PC 20:4_22:6

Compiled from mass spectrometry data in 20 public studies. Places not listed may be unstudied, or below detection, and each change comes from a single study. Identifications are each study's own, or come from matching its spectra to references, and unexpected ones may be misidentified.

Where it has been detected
liver (Mus musculus): 5 studies
basal ganglia (Mus musculus): 2 studies
cerebellum (Mus musculus): 2 studies
cerebral cortex (Mus musculus): 2 studies
hippocampus (Mus musculus): 2 studies
hypothalamus (Mus musculus): 2 studies
medulla (Mus musculus): 2 studies
midbrain (Mus musculus): 2 studies
olfactory bulb (Mus musculus): 2 studies
pons (Mus musculus): 2 studies
thalamus (Mus musculus): 2 studies
Abram cells (Canis lupus familiaris): 1 study
CML6M cells (Canis lupus familiaris): 1 study
CMT12 cells (Canis lupus familiaris): 1 study
CMT27 cells (Canis lupus familiaris): 1 study
CTAC cells (Canis lupus familiaris): 1 study
DH82 cells (Canis lupus familiaris): 1 study
Den-HSA cells (Canis lupus familiaris): 1 study
Gracie cells (Canis lupus familiaris): 1 study
HMPOS cells (Canis lupus familiaris): 1 study
Moresco cells (Canis lupus familiaris): 1 study
Nike cells (Canis lupus familiaris): 1 study
OS24 cells (Canis lupus familiaris): 1 study
OSA8 cells (Canis lupus familiaris): 1 study
PARKS cells (Canis lupus familiaris): 1 study
Tyler1 cells (Canis lupus familiaris): 1 study
skeletal muscle (Danio rerio): 1 study
whole body (Haemonchus contortus): 1 study
dried blood spots (Homo sapiens): 1 study
blood serum (Homo sapiens): 1 study
MIA PaCa-2 cells (Homo sapiens): 1 study
dorsolateral prefrontal cortex (Homo sapiens): 1 study
brain (Mus musculus): 1 study
brown adipose tissue (Mus musculus): 1 study
kidney (Mus musculus): 1 study
skeletal muscle (Mus musculus): 1 study
retina (Mus musculus): 1 study
heart (Mus musculus): 1 study
liver tumor (Mus musculus): 1 study
blood serum (Mus musculus): 1 study
CD8+ T cells (Mus musculus): 1 study
blood serum (Rattus norvegicus): 1 study
blood plasma (Rattus norvegicus): 1 study
heart (Rattus norvegicus): 1 study
kidney (Rattus norvegicus): 1 study
lung (Rattus norvegicus): 1 study
optic tectum (Xenopus laevis): 1 study

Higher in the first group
Fads2 knockout vs wild type, in kidney of 8-10 week old male C57BL/6J mice: 2.4-fold (n=3)
LPS (5 h) vs vehicle, in liver of pregnant mice at gestational day 17: 1.5-fold (n=7)

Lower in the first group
Fads2 knockout vs wild type, in brown adipose tissue of 8-10 week old male C57BL/6J mice: 4.9-fold (n=3)
Fads2 knockout vs wild type, in liver of 8-10 week old male C57BL/6J mice: 12-fold (n=3)
Fads2 knockout vs wild type, in skeletal muscle of 8-10 week old male C57BL/6J mice: 4-fold (n=3)